Title: 2-nitropropane dioxygenase NPD (ZMO1861), Zymomonas mobilis

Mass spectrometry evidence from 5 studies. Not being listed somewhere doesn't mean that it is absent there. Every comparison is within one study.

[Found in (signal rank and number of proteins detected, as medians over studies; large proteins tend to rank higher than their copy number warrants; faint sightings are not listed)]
  cultured cells  rank 820 of 1500 (5 studies, 650 to 1000)

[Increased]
  oxygen exposure for 30 min vs anaerobic time zero, in Zymomonas mobilis ZM4 cultures in minimal glucose medium: 1.7x (n=3)
  oxygen exposure for 60 min vs anaerobic time zero, in Zymomonas mobilis ZM4 cultures in minimal glucose medium: 1.9x (n=3)
  oxygen exposure for 120 min vs anaerobic time zero, in Zymomonas mobilis ZM4 cultures in minimal glucose medium: 2.2x (n=3)
  cellobiose-adapted growth vs glucose growth, in cell pellets of Zymomonas mobilis ZM4 expressing Caulobacter crescentus glycosyl hydrolase GH3: 10x (n=3)
  sucrose-adapted growth vs glucose growth, in cell pellets of Zymomonas mobilis ZM4 expressing Caulobacter crescentus glycosyl hydrolase GH3: 1.8x (n=3)
  cellobiose-adapted growth vs glucose growth, in extracellular fraction (culture supernatant) of Zymomonas mobilis ZM4 expressing Caulobacter crescentus glycosyl hydrolase GH3: 4.6x (n=3)
  sucrose-adapted growth vs glucose growth, in extracellular fraction (culture supernatant) of Zymomonas mobilis ZM4 expressing Caulobacter crescentus glycosyl hydrolase GH3: 1.8x (n=3)
  aerobic vs anaerobic growth, rich medium, growth phase, in Zymomonas mobilis ZM4 cells grown in rich medium with glucose: 3.2x (n=3)
  aerobic vs anaerobic growth, rich medium, stationary phase, in Zymomonas mobilis ZM4 cells grown in rich medium with glucose: 3.6x (n=3)
  0.15 M isobutanol vs untreated minimal medium, in Zymomonas mobilis ZM4 cultures grown anaerobically: 2x (n=4)

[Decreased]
  100% hydrolysate vs minimal medium, in Zymomonas mobilis ZM4 cultures grown anaerobically: 2.8x (n=3)